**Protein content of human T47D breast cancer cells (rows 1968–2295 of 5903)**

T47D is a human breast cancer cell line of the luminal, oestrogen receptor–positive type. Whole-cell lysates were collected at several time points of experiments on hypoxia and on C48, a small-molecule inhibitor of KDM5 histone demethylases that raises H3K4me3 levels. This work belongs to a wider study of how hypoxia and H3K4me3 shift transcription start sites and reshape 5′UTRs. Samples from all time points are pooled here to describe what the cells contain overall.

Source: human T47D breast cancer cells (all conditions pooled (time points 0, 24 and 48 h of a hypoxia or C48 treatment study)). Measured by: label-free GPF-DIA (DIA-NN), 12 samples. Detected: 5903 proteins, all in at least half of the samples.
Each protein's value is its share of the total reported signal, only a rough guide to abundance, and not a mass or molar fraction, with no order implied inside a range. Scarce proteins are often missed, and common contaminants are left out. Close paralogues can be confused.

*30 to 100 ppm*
ABCF2
ABHD10
ABHD16A
ACAA1
ACADSB
ADAM10
ADAM15
ADI1
ADRM1
ADSL
AKT1S1
ALAD
ALCAM
ALDH5A1
ALG5
ANXA3
AP1M1
AP3S1
AQR
ARAF
ARGLU1
ARHGEF1
ARL8A
ASL
ATP6V0A1
ATP6V1D
ATP6V1H
ATPAF1
BCCIP
BOLA1
BOP1
BSG
BYSL
C11orf68
C19orf53
CA8
CAMK2G
CANT1
CCDC22
CCDC51
CDC73
CDIPT
CDK7
CDK9
CFAP298
CGN
CHERP
CHMP2B
CKS1B
CKS2
CLDN3
CLPX
CNOT1
CNOT7
COG4
COLGALT1
COQ6
COX15
COX7A2L
COX7C
CPT2
CRBN
CSNK1D
CUL1
CUL4B
CWC15
DAG1
DBR1
DCTN4
DCTN5
DDI2
DHODH
DHX36
DNAJC13
DNPEP
DOLPP1
DPCD
DPP7
DTD1
EARS2
EEA1
EIF1AD
EIF2D
ELAPOR1
ELP1
ELP3
EMG1
EPM2AIP1
EVPL
EXOC2
EXOSC10
EXOSC6
EXOSC7
EXOSC8
FBXO22
FIS1
FITM2
FLAD1
FLOT2
GAK
GALNT2
GAMT
GATD1
GCDH
GID8
GIPC1
GOLGA2
GOSR1
GPR89A/GPR89B
GSR
GTF2F2
GYG1
HCCS
HDGFL2
HDHD2
HMBS
HS1BP3
HSBP1
IK
IKBKG
INPP4B
IPO8
IRF2BP1
ITGB1
JMJD6
KDM2A
KIAA1143
KIF11
KIF2A
KPNA1
L2HGDH
LIG3
LLPH
LPCAT1
LRATD2
LRPAP1
LSG1
LSM6
LYRM7
LZIC
LZTFL1
MAGT1
MAP2K2
MAPK13
METTL13
METTL26
MFSD10
MKI67
MON2
MORF4L1
MPC2
MPST
MRPL11
MRPL14
MRPL3
MRPL38
MRPL44
MRPL47
MRPL49
MRPL50
MRPS11
MRPS14
MT-CYB
MYADM
MYCBP
MYDGF
NAA30
NAE1
NCBP1
NCBP2
NCEH1
NCOA5
NDUFB3
NDUFB9
NDUFC2
NELFA
NELFB
NFS1
NHLRC2
NHP2
NIF3L1
NLE1
NMD3
NOP16
NT5C
NT5C2
NT5DC1
NTPCR
NUDCD1
NUFIP2
NUP37
NUP62
NUP85
NUP88
NUSAP1
P4HA1
PACS1
PACSIN2
PAF1
PCCB
PCLAF
PCYOX1L
PDS5A
PES1
PGM3
PIGK
PIGT
PITRM1
PLCH1
PLD3
PLEKHA6
PLXNB2
POLE3
POLR2B
POLR2D
PPFIA1
PPIL3
PPOX
PPP1R10
PPP1R13L
PPP1R2
PPP2R5E
PPP4R3A
PPP6C
PREX1
PRKAA1
PRP4K
PRPF3
PRPF31
PSMG3
PTDSS1
PTGFRN
PTMS
PUS3
PXN
QTRT1
RAB3D
RABGEF1
RANBP2
RBM10
RBM15
RBM22
RHEB
RHOT1
RNF114
RNMT
ROMO1
RPL37
RPP30
RRP1B
RRS1
RSU1
SARS2
SART1
SDF2
SEH1L
SELENBP1
SELENOT
SETD3
SGTA
SKIC8
SLC29A1
SMAD2
SMARCA1
SMARCA4
SNAP29
SNRNP40
SNRPB2
SNX12
SPG21
SPRYD7
SQSTM1
SRI
SRPK1
SRSF5
STX5
SUMF1
SYAP1
TACC1
TAP1
TBCD
TEX264
TFAP2C
TFB2M
TIMM17B
TIMM9
TIMMDC1
TJP2
TMED1
TMEM165
TMEM192
TMEM223
TOR1A
TPMT
TRAPPC2L
TRIM3
TRMT6
TSNAX
TSR1
TSR2
TST
TWF2
TXNDC12
UBA3
UBE2G2
UBE2O
UBE2R2
UBE2T
UBE4A
UBL4A
UBL5
UBR7
UHRF1
UNC119B
UNG
USP39
UTRN
VAC14
VCX/VCX3B/VCX2/…
VKORC1L1
VPS16
VPS39
WASF2
WBP2
WNK1
WWC3
XAB2
XPNPEP3